# Heatr5a – HEAT repeat containing 5A, Rattus norvegicus [F1LSK5]

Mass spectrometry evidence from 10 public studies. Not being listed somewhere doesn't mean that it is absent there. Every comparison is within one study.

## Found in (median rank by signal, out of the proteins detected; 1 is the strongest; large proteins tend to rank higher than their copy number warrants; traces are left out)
* cardiac fibroblasts [no. 1500 of 2800 (1 study)]
* bone marrow mesenchymal stromal cells [no. 2400 of 7300 (1 study)]
* RCS cells [no. 1900 of 3400 (1 study)]
* NR8383 cells [no. 3000 of 6000 (1 study)]
* primitive heart tube [no. 3500 of 7100 (1 study)]
* heart primordium [no. 3700 of 7200 (1 study)]
* cultured neuronal cells [no. 3700 of 6300 (1 study)]
* heart [no. 4100 of 6700 (1 study)]
* INS-1E cells [no. 5100 of 10000 (1 study)]

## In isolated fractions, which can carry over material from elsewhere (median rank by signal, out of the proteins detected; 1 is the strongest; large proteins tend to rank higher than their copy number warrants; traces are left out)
* L6 myoblasts, membranes [no. 1000 of 6200 (1 study)]

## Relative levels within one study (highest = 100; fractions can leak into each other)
* fractions of INS-1E cells: cytoplasm 100, whole 38, nucleus 17, membranes 17

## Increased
* Tbx18 transduction vs GFP transduction [neonatal rat ventricular myocytes in culture]: 1.5-fold (n=5)

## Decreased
* 3 days of differentiation vs undifferentiated myoblasts [membrane-enriched fraction of rat L6 myoblast cell line differentiated into myotubes]: 1.3-fold (n=3)
* 7-day myotubes vs undifferentiated myoblasts [membrane-enriched fraction of rat L6 myoblast cell line differentiated into myotubes]: 1.6-fold (n=3)
* Torin1 vs untreated, wild type [rat RCS chondrosarcoma cells]: 1.5-fold (n=4)
* Torin1 vs untreated, Fam134a knockout [rat RCS chondrosarcoma cells]: 1.5-fold (n=4)

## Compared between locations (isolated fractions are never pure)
* cardiac fibroblasts vs cardiomyocytes [Rattus norvegicus]: 2.2-fold higher (n=3)
* cytoplasm vs total lysate [Rattus norvegicus INS-1E cells]: 2-fold higher (n=3)
* membrane fraction vs total lysate [Rattus norvegicus INS-1E cells]: 2.8-fold lower (n=3)
* nucleus vs total lysate [Rattus norvegicus INS-1E cells]: 2.4-fold lower (n=3)